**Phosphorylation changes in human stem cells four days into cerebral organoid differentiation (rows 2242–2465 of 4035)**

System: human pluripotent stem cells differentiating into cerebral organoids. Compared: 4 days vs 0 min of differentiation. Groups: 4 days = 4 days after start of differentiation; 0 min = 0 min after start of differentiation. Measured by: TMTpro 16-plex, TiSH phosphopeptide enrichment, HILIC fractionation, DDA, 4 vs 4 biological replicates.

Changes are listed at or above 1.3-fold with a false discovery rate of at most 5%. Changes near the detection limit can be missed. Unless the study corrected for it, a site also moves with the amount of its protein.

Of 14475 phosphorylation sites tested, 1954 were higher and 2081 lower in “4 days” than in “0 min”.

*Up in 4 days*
SIPA1L2 S1478 (Signal-induced proliferation-associated 1-like protein 2) [Q9P2F8]: 1.6x, q=0.006; ACLY S459 (ATP-citrate synthase) [P53396]: 1.6x, q=0.03; TASOR S979 (Protein TASOR) [Q9UK61]: 1.6x, q=0.008; SALL2 S790 (Sal-like protein 2) [Q9Y467]: 1.6x, q=0.03; ARHGAP32 S706 (Rho GTPase-activating protein 32) [A7KAX9]: 1.6x, q=0.01; PALM S162 (Paralemmin-1) [O75781]: 1.6x, q=0.009; ANP32A S17 (Acidic leucine-rich nuclear phosphoprotein 32 family member A) [P39687]: 1.6x, q=0.03; FARP1 S427 (FERM, RhoGEF and pleckstrin domain-containing protein 1) [Q9Y4F1]: 1.6x, q=0.02; PHC3 S272 (Polyhomeotic-like protein 3) [Q8NDX5]: 1.6x, q=0.01; ZNF608 S1430 (Zinc finger protein 608) [Q9ULD9]: 1.6x, q=0.003; XPR1 S668 (Solute carrier family 53 member 1) [Q9UBH6]: 1.6x, q=0.005; DUSP16 S612 (Dual specificity protein phosphatase 16) [Q9BY84]: 1.6x, q=0.004; CDK18 S14 (Cyclin-dependent kinase 18) [Q07002]: 1.6x, q=0.01; NUCKS1 S73 (Nuclear ubiquitous casein and cyclin-dependent kinase substrate 1) [Q9H1E3]: 1.6x, q=0.02; NCOA6 S1325 (Nuclear receptor coactivator 6) [Q14686]: 1.6x, q=0.003; REPS1 S272 (RalBP1-associated Eps domain-containing protein 1) [Q96D71]: 1.6x, q=0.009; SCAF1 S239 (Splicing factor, arginine/serine-rich 19) [Q9H7N4]: 1.6x, q=0.002; CLASP1 S1196 (CLIP-associating protein 1) [Q7Z460]: 1.6x, q=0.006; DACT3 T270 (Dapper homolog 3) [Q96B18]: 1.6x, q=0.01; FAM117A S178 (Protein FAM117A) [Q9C073]: 1.6x, q=0.009; TNKS1BP1 S983 (182 kDa tankyrase-1-binding protein) [Q9C0C2]: 1.6x, q=0.006; PHACTR4 S590 (Phosphatase and actin regulator 4) [Q8IZ21]: 1.6x, q=0.02; KMT2E S1002 (Inactive histone-lysine N-methyltransferase 2E) [Q8IZD2]: 1.6x, q=0.04; HNRNPA1 S199 (Heterogeneous nuclear ribonucleoprotein A1) [P09651]: 1.6x, q=0.005; PCDH19 S1137 (Protocadherin-19) [Q8TAB3]: 1.6x, q=0.03; CLASP1 S598 (CLIP-associating protein 1) [Q7Z460]: 1.6x, q=0.005; LUC7L2 S18 (Putative RNA-binding protein Luc7-like 2) [Q9Y383]: 1.6x, q=0.04; BOD1L1 S2203 (Biorientation of chromosomes in cell division protein 1-like 1) [Q8NFC6]: 1.6x, q=0.003.
NF2 S518 (Merlin) [P35240]: 1.6x, q=0.04; FCHSD2 S646 (F-BAR and double SH3 domains protein 2) [O94868]: 1.6x, q=0.02; MAP3K1 S21 (Mitogen-activated protein kinase kinase kinase 1) [Q13233]: 1.6x, q=0.004; ACIN1 T902 (Apoptotic chromatin condensation inducer in the nucleus) [Q9UKV3]: 1.6x, q=0.03; SLC39A6 S478 (Zinc transporter ZIP6) [Q13433]: 1.6x, q=0.009; PPIG S533 (Peptidyl-prolyl cis-trans isomerase G) [Q13427]: 1.6x, q=0.01; AKAP17A S499 (A-kinase anchor protein 17A) [Q02040]: 1.6x, q=0.009; AKAP13 T1930 (A-kinase anchor protein 13) [Q12802]: 1.6x, q=0.02; DLG5 S1795 (Disks large homolog 5) [Q8TDM6]: 1.6x, q=0.006; MGA S2127 (MAX gene-associated protein) [Q8IWI9]: 1.6x, q=0.01; AHDC1 S596 (Transcription factor Gibbin) [Q5TGY3]: 1.6x, q=0.008; TCEAL3 S65 (Transcription elongation factor A protein-like 3) [Q969E4]: 1.6x, q=0.02; NAV1 S760 (Neuron navigator 1) [Q8NEY1]: 1.6x, q=0.005; SRSF12 S146 (Serine/arginine-rich splicing factor 12) [Q8WXF0]: 1.6x, q=0.05; TNS3 S1149 (Tensin-3) [Q68CZ2]: 1.6x, q=0.007; LDB1 S323 (LIM domain-binding protein 1) [Q86U70]: 1.6x, q=0.01; ZNF462 S2172 (Zinc finger protein 462) [Q96JM2]: 1.6x, q=0.01; BAIAP2 T455 (BAR/IMD domain-containing adapter protein 2) [Q9UQB8]: 1.6x, q=0.02; NCOR1 S999 (Nuclear receptor corepressor 1) [O75376]: 1.6x, q=0.006; BCL9 T315 (B-cell CLL/lymphoma 9 protein) [O00512]: 1.6x, q=0.006; SUCO S1081 (SUN domain-containing ossification factor) [Q9UBS9]: 1.6x, q=0.004; ATP8A1 S29 (Phospholipid-transporting ATPase IA) [Q9Y2Q0]: 1.6x, q=0.03; SART1 S448 (U4/U6.U5 tri-snRNP-associated protein 1) [O43290]: 1.6x, q=0.009; POLDIP3 S127 (Polymerase delta-interacting protein 3) [Q9BY77]: 1.6x, q=0.005; RB1CC1 S266 (RB1-inducible coiled-coil protein 1) [Q8TDY2]: 1.6x, q=0.02; NCOR1 S1195 (Nuclear receptor corepressor 1) [O75376]: 1.6x, q=0.004; LUC7L S332 (Putative RNA-binding protein Luc7-like 1) [Q9NQ29]: 1.6x, q=0.004; ERBIN S852 (Erbin) [Q96RT1]: 1.6x, q=0.01.
NCOR1 S1196 (Nuclear receptor corepressor 1) [O75376]: 1.6x, q=0.03; SASH1 S137 (SAM and SH3 domain-containing protein 1) [O94885]: 1.6x, q=0.04; UVRAG S508 (UV radiation resistance-associated gene protein) [Q9P2Y5]: 1.6x, q=0.02; IRS4 S427 (Insulin receptor substrate 4) [O14654]: 1.6x, q=0.02; TBC1D5 S522 (TBC1 domain family member 5) [Q92609]: 1.6x, q=0.005; ZNF711 S459 (Zinc finger protein 711) [Q9Y462]: 1.6x, q=0.005; MAP1B S1322 (Microtubule-associated protein 1B) [P46821]: 1.6x, q=0.02; ENAH S537 (Protein enabled homolog) [Q8N8S7]: 1.6x, q=0.02; PPP1R12A S527 (Protein phosphatase 1 regulatory subunit 12A) [O14974]: 1.6x, q=0.009; EP400 S1732 (E1A-binding protein p400) [Q96L91]: 1.6x, q=0.01; GIT1 S410 (ARF GTPase-activating protein GIT1) [Q9Y2X7]: 1.6x, q=0.008; NUMA1 S271 (Nuclear mitotic apparatus protein 1) [Q14980]: 1.6x, q=0.005; NKTR S1146 (NK-tumor recognition protein) [P30414]: 1.6x, q=0.008; TSC2 S1254 (Tuberin) [P49815]: 1.6x, q=0.02; SVIL S221 (Supervillin) [O95425]: 1.6x, q=0.005; WDR77 T5 (Methylosome protein WDR77) [Q9BQA1]: 1.6x, q=0.004; EIF4ENIF1 S577 (Eukaryotic translation initiation factor 4E transporter) [Q9NRA8]: 1.6x, q=0.03; FNDC3A S203 (Fibronectin type-III domain-containing protein 3A) [Q9Y2H6]: 1.6x, q=0.05; PPP1R9B S192 (Neurabin-2) [Q96SB3]: 1.6x, q=0.008; PRUNE2 S2866 (Protein prune homolog 2) [Q8WUY3]: 1.6x, q=0.05; SAFB S604 (Scaffold attachment factor B1) [Q15424]: 1.6x, q=0.02; SON S1769 (Protein SON) [P18583]: 1.6x, q=0.03; TMCC1 S382 (Transmembrane and coiled-coil domains protein 1) [O94876]: 1.6x, q=0.008; WNK1 S2140 (Serine/threonine-protein kinase WNK1) [Q9H4A3]: 1.5x, q=0.01; PRKACA S339 (cAMP-dependent protein kinase catalytic subunit alpha) [P17612]: 1.5x, q=0.003; ZBTB14 S132 (Zinc finger and BTB domain-containing protein 14) [O43829]: 1.5x, q=0.005; ATP2A2 S663 (Sarcoplasmic/endoplasmic reticulum calcium ATPase 2) [P16615]: 1.5x, q=0.009; DOCK7 S180 (Dedicator of cytokinesis protein 7) [Q96N67]: 1.5x, q=0.03.
PHLDB2 S415 (Pleckstrin homology-like domain family B member 2) [Q86SQ0]: 1.5x, q=0.02; DNAJB2 S313 (DnaJ homolog subfamily B member 2) [P25686]: 1.5x, q=0.006; DTL S485 (Denticleless protein homolog) [Q9NZJ0]: 1.5x, q=0.05; AFF4 S1058 (AF4/FMR2 family member 4) [Q9UHB7]: 1.5x, q=0.01; ADCY6 S54 (Adenylate cyclase type 6) [O43306]: 1.5x, q=0.02; FSBP S221 (Fibrinogen silencer-binding protein) [O95073]: 1.5x, q=0.01; VAPB S160 (Vesicle-associated membrane protein-associated protein B/C) [O95292]: 1.5x, q=0.01; WWC3 S1051 (Protein WWC3) [Q9ULE0]: 1.5x, q=0.02; PIK3C2B S155 (Phosphatidylinositol 4-phosphate 3-kinase C2 domain-containing subunit beta) [O00750]: 1.5x, q=0.05; MAP1A S1146 (Microtubule-associated protein 1A) [P78559]: 1.5x, q=0.01; ZBTB14 T235 (Zinc finger and BTB domain-containing protein 14) [O43829]: 1.5x, q=0.01; HOMEZ T451 (Homeobox and leucine zipper protein Homez) [Q8IX15]: 1.5x, q=0.02; ZNF148 S412 (Zinc finger protein 148) [Q9UQR1]: 1.5x, q=0.04; CHD3 S1601 (Chromodomain-helicase-DNA-binding protein 3) [Q12873]: 1.5x, q=0.006; CADM1 S404 (Cell adhesion molecule 1) [A0A087X1W8]: 1.5x, q=0.04; KRIT1 S22 (Krev interaction trapped protein 1) [O00522]: 1.5x, q=0.04; SMARCC2 T340 (SWI/SNF complex subunit SMARCC2) [Q8TAQ2]: 1.5x, q=0.04; CHAMP1 S204 (Chromosome alignment-maintaining phosphoprotein 1) [Q96JM3]: 1.5x, q=0.003; NUMA1 S395 (Nuclear mitotic apparatus protein 1) [Q14980]: 1.5x, q=0.04; PKIB S53 (cAMP-dependent protein kinase inhibitor beta) [Q9C010]: 1.5x, q=0.03; PRKAA1 T490 (5'-AMP-activated protein kinase catalytic subunit alpha-1) [Q13131]: 1.5x, q=0.008; CA14 S325 (Carbonic anhydrase 14) [Q9ULX7]: 1.5x, q=0.03; U2SURP S811 (U2 snRNP-associated SURP motif-containing protein) [O15042]: 1.5x, q=0.01; HNRNPA1 S4 (Heterogeneous nuclear ribonucleoprotein A1) [P09651]: 1.5x, q=0.01; GLI4 S86 (Zinc finger protein GLI4) [P10075]: 1.5x, q=0.01; RAPGEF2 S960 (Rap guanine nucleotide exchange factor 2) [Q9Y4G8]: 1.5x, q=0.02; RSRC1 S6 (Serine/Arginine-related protein 53) [Q96IZ7]: 1.5x, q=0.004; ISY1 S235 (Pre-mRNA-splicing factor ISY1 homolog) [Q9ULR0]: 1.5x, q=0.03.

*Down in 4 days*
NPM1 S125 (Nucleophosmin) [P06748]: 1.6x, q=0.03; MAP7D3 S461 (MAP7 domain-containing protein 3) [Q8IWC1]: 1.6x, q=0.007; OBI1 S210 (ORC ubiquitin ligase 1) [Q5W0B1]: 1.6x, q=0.004; ORC2 T116 (Origin recognition complex subunit 2) [Q13416]: 1.6x, q=0.03; KLC3 S466 (Kinesin light chain 3) [Q6P597]: 1.6x, q=0.01; AUTS2 S956 (Autism susceptibility gene 2 protein) [Q8WXX7]: 1.6x, q=0.008; DPYSL3 S259 (Dihydropyrimidinase-related protein 3) [Q14195]: 1.6x, q=0.004; NUP153 S614 (Nuclear pore complex protein Nup153) [P49790]: 1.6x, q=0.02; HYPK S30 (Huntingtin-interacting protein K) [Q9NX55]: 1.6x, q=0.02; RABGEF1 S124 (Rab5 GDP/GTP exchange factor) [Q9UJ41]: 1.6x, q=0.003; HCFC1 S2019 (Host cell factor 1) [P51610]: 1.6x, q=0.02; RAI14 T249 (Ankycorbin) [Q9P0K7]: 1.6x, q=0.05; PHACTR2 S237 (Phosphatase and actin regulator) [O75167]: 1.6x, q=0.03; VCPIP1 T761 (Deubiquitinating protein VCPIP1) [Q96JH7]: 1.6x, q=0.02; PACSIN3 S354 (Protein kinase C and casein kinase substrate in neurons protein 3) [Q9UKS6]: 1.6x, q=0.03; ERCC6L S810 (DNA excision repair protein ERCC-6-like) [Q2NKX8]: 1.6x, q=0.05; SMC6 S11 (Structural maintenance of chromosomes protein 6) [Q96SB8]: 1.6x, q=0.004; TCF7L1 S169 (Transcription factor 7-like 1) [Q9HCS4]: 1.6x, q=0.03; SLTM T74 (SAFB-like transcription modulator) [Q9NWH9]: 1.6x, q=0.02; MCMBP T160 (Mini-chromosome maintenance complex-binding protein) [Q9BTE3]: 1.6x, q=0.009; AUTS2 S1198 (Autism susceptibility gene 2 protein) [Q8WXX7]: 1.6x, q=0.03; TRIM2 S443 (Tripartite motif-containing protein 2) [Q9C040]: 1.6x, q=0.03; MTCL1 S87 (Microtubule cross-linking factor 1) [Q9Y4B5]: 1.6x, q=0.007; UBAP1 S146 (Ubiquitin-associated protein 1) [Q9NZ09]: 1.6x, q=0.008; LIMA1 S362 (LIM domain and actin-binding protein 1) [Q9UHB6]: 1.6x, q=0.02.
PPAN S359 (Suppressor of SWI4 1 homolog) [Q9NQ55]: 1.6x, q=0.005; DENND1A T923 (DENN domain-containing protein 1A) [Q8TEH3]: 1.6x, q=0.008; KIF1A S1532 (Kinesin-like protein KIF1A) [Q12756]: 1.6x, q=0.04; IRX1 S298 (Iroquois-class homeodomain protein IRX-1) [P78414]: 1.6x, q=0.02; CDC20 T70 (Cell division cycle protein 20 homolog) [Q12834]: 1.6x, q=0.005; VASH2 S302 (Tubulinyl-Tyr carboxypeptidase 2) [Q86V25]: 1.6x, q=0.02; KRTCAP3 S214 (Keratinocyte-associated protein 3) [Q53RY4]: 1.6x, q=0.006; IRS1 S348 (Insulin receptor substrate 1) [P35568]: 1.6x, q=0.03; CAMSAP3 S814 (Calmodulin-regulated spectrin-associated protein 3) [Q9P1Y5]: 1.6x, q=0.02; POLA1 T219 (DNA polymerase) [P09884]: 1.6x, q=0.02; SHANK2 S988 (SH3 and multiple ankyrin repeat domains protein 2) [H7C1X5]: 1.6x, q=0.009; USP39 S97 (U4/U6.U5 tri-snRNP-associated protein 2) [Q53GS9]: 1.6x, q=0.03; MAP4 S358 (Microtubule-associated protein) [P27816]: 1.6x, q=0.003; SIPA1L1 S1270 (Signal-induced proliferation-associated 1-like protein 1) [O43166]: 1.6x, q=0.008; NUFIP2 S629 (FMR1-interacting protein NUFIP2) [Q7Z417]: 1.6x, q=0.004; LYN S11 (Tyrosine-protein kinase Lyn) [P07948]: 1.6x, q=0.04; LARP4 S647 (La-related protein 4) [Q71RC2]: 1.6x, q=0.003; NCL T106 (Nucleolin) [P19338]: 1.6x, q=0.002; PHLDB1 S349 (Pleckstrin homology-like domain family B member 1) [Q86UU1]: 1.6x, q=0.02; RBM15 S765 (Putative RNA-binding protein 15) [Q96T37]: 1.6x, q=0.008; DDX21 T15 (Nucleolar RNA helicase 2) [Q9NR30]: 1.6x, q=0.009; NCL S60 (Nucleolin) [P19338]: 1.6x, q=0.02; KAT7 S273 (Histone acetyltransferase KAT7) [O95251]: 1.6x, q=0.03; IRS2 S1100 (Insulin receptor substrate 2) [Q9Y4H2]: 1.6x, q=0.04; TCOF1 T249 (Treacle protein) [Q13428]: 1.6x, q=0.01.
ARRB1 T410 (Beta-arrestin-1) [P49407]: 1.6x, q=0.02; PLEKHA5 S568 (Pleckstrin homology domain-containing family A member 5) [Q9HAU0]: 1.6x, q=0.004; DLGAP1 T430 (Disks large-associated protein 1) [O14490]: 1.6x, q=0.01; PHC1 S669 (Polyhomeotic-like protein 1) [P78364]: 1.6x, q=0.003; RESF1 T1240 (Retroelement silencing factor 1) [Q9HCM1]: 1.6x, q=0.006; PRRC2C T2673 (Protein PRRC2C) [Q9Y520]: 1.6x, q=0.01; SH2D3A S180 (SH2 domain-containing protein 3A) [Q9BRG2]: 1.6x, q=0.01; SPEG S2393 (Striated muscle preferentially expressed protein kinase) [Q15772]: 1.6x, q=0.02; SLC1A5 S535 (Neutral amino acid transporter B(0)) [Q15758]: 1.6x, q=0.02; NAV1 S393 (Neuron navigator 1) [Q8NEY1]: 1.6x, q=0.04; AP3D1 S688 (AP-3 complex subunit delta-1) [O14617]: 1.6x, q=0.005; DIS3L2 S31 (DIS3-like exonuclease 2) [Q8IYB7]: 1.6x, q=0.007; NOTCH2 S2115 (Neurogenic locus notch homolog protein 2) [Q04721]: 1.6x, q=0.009; RTKN2 S571 (Rhotekin-2) [Q8IZC4]: 1.6x, q=0.01; TCOF1 T316 (Treacle protein) [Q13428]: 1.6x, q=0.005; SIPA1L1 S1508 (Signal-induced proliferation-associated 1-like protein 1) [O43166]: 1.6x, q=0.008; MGA S56 (MAX gene-associated protein) [Q8IWI9]: 1.6x, q=0.05; EIF4G2 S17 (Eukaryotic translation initiation factor 4 gamma 2) [P78344]: 1.6x, q=0.01; EPB41L3 T492 (Band 4.1-like protein 3) [Q9Y2J2]: 1.6x, q=0.04; AFDN T249 (Afadin) [P55196]: 1.6x, q=0.004; EIF4G1 S1231 (Eukaryotic translation initiation factor 4 gamma 1) [Q04637]: 1.6x, q=0.009; PLEKHA5 T438 (Pleckstrin homology domain-containing family A member 5) [Q9HAU0]: 1.6x, q=0.02; ANLN S323 (Anillin) [Q9NQW6]: 1.6x, q=0.02; MAP4 T585 (Microtubule-associated protein) [P27816]: 1.6x, q=0.007; TMEM209 S248 (Transmembrane protein 209) [Q96SK2]: 1.6x, q=0.05.
PEAK1 S572 (Inactive tyrosine-protein kinase PEAK1) [Q9H792]: 1.6x, q=0.01; CXADR S346 (Coxsackievirus and adenovirus receptor) [P78310]: 1.6x, q=0.04; THRAP3 T874 (Thyroid hormone receptor-associated protein 3) [Q9Y2W1]: 1.6x, q=0.004; SRFBP1 S205 (Serum response factor-binding protein 1) [Q8NEF9]: 1.6x, q=0.006; PPRC1 S548 (Peroxisome proliferator-activated receptor gamma coactivator-related protein 1) [Q5VV67]: 1.6x, q=0.01; CAMSAP3 S777 (Calmodulin-regulated spectrin-associated protein 3) [Q9P1Y5]: 1.6x, q=0.05; HMGA1 T53 (High mobility group protein HMG-I/HMG-Y) [P17096]: 1.6x, q=0.005; MCM4 S120 (DNA replication licensing factor MCM4) [P33991]: 1.6x, q=0.004; CARMIL1 S1357 (F-actin-uncapping protein LRRC16A) [Q5VZK9]: 1.6x, q=0.04; UFD1 S247 (Ubiquitin recognition factor in ER-associated degradation protein 1) [Q92890]: 1.6x, q=0.007; UBAP2L S608 (Ubiquitin-associated protein 2-like) [Q14157]: 1.6x, q=0.004; TJP1 S1278 (Tight junction protein ZO-1) [Q07157]: 1.6x, q=0.02; JMY S115 (Junction-mediating and -regulatory protein) [Q8N9B5]: 1.6x, q=0.04; STK39 S371 (STE20/SPS1-related proline-alanine-rich protein kinase) [Q9UEW8]: 1.6x, q=0.01; LASP1 T104 (LIM and SH3 domain protein 1) [Q14847]: 1.6x, q=0.03; PRKCA S321 (Protein kinase C alpha type) [P17252]: 1.6x, q=0.04; ZYX S344 (Zyxin) [Q15942]: 1.6x, q=0.005; TSC2 S960 (Tuberin) [P49815]: 1.6x, q=0.04; KNOP1 S265 (Lysine-rich nucleolar protein 1) [Q1ED39]: 1.6x, q=0.006; MIS18BP1 S1116 (Mis18-binding protein 1) [Q6P0N0]: 1.6x, q=0.009; GCC2 S1483 (GRIP and coiled-coil domain-containing protein 2) [Q8IWJ2]: 1.6x, q=0.03; PEX1 S354 (Peroxisomal ATPase PEX1) [O43933]: 1.6x, q=0.02; RANBP2 T1144 (E3 SUMO-protein ligase RanBP2) [P49792]: 1.6x, q=0.008; CASKIN2 T989 (Caskin-2) [Q8WXE0]: 1.6x, q=0.04; ARHGEF40 S931 (Rho guanine nucleotide exchange factor 40) [Q8TER5]: 1.6x, q=0.02.
ANK2 S1929 (Ankyrin-2) [Q01484]: 1.6x, q=0.007; N4BP1 T426 (NEDD4-binding protein 1) [O75113]: 1.6x, q=0.05; DENND4C S1225 (DENN domain-containing protein 4C) [Q5VZ89]: 1.6x, q=0.02; NUP88 S168 (Nuclear pore complex protein Nup88) [Q99567]: 1.6x, q=0.05; EEPD1 S173 (Endonuclease/exonuclease/phosphatase family domain-containing protein 1) [Q7L9B9]: 1.6x, q=0.02; CARMIL1 S1067 (F-actin-uncapping protein LRRC16A) [Q5VZK9]: 1.6x, q=0.02; BCL9L T129 (B-cell CLL/lymphoma 9-like protein) [Q86UU0]: 1.6x, q=0.009; NASP S189 (Nuclear autoantigenic sperm protein) [P49321]: 1.6x, q=0.006; PCYT1B S362 (Choline-phosphate cytidylyltransferase B) [Q9Y5K3]: 1.6x, q=0.01; SRFBP1 S203 (Serum response factor-binding protein 1) [Q8NEF9]: 1.6x, q=0.007; DPYSL2 T512 (Dihydropyrimidinase-related protein 2) [Q16555]: 1.6x, q=0.009; TMEM51 S182 (Transmembrane protein 51) [Q9NW97]: 1.6x, q=0.05.